**AIM19 Altered inheritance of mitochondria protein 19, mitochondrial, Saccharomyces cerevisiae**

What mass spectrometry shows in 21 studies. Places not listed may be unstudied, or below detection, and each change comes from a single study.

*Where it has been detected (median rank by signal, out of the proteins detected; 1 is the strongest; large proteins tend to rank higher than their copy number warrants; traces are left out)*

* cultured cells  #1800 of 3700 (14 studies, middle half 1100 to 2100)
* meiotic cells  #1700 of 2600 (1 study)

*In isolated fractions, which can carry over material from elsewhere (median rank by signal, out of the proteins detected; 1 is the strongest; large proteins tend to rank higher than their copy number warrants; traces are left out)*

* cultured cells, mitochondria  #690 of 2800 (3 studies, 620 to 730)

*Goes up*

* Saccharomyces cerevisiae cells; ethanol vs glucose as carbon source, wild type: quantified only in WT ethanol (n=4)

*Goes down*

* Saccharomyces cerevisiae anchor-away strain cells; Hsf1 depletion with Msn2/Msn4 deletion vs control strain, at 37 °C for 30 min: 2.8x (n=3)
* Saccharomyces cerevisiae anchor-away strain cells; Hsf1 depletion with Msn2/Msn4 deletion vs control strain, at 42 °C for 30 min: 2x (n=3)
* whole-cell lysates of W303 yeast expressing V5-Pdr3; Su9 presequence-Mge1 vs native Mge1, both under PSD1 overexpression stress: 1.5x (n=3)
* mitochondria isolated from Saccharomyces cerevisiae YPH499 cells; 37 °C vs 23 °C in wild type: 1.6x (n=4)

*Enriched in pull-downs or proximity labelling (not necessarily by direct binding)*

* Psd1-His containing complexes from mitochondria of Saccharomyces cerevisiae; Psd1-His vs untagged wild type: 6.5x (n=4)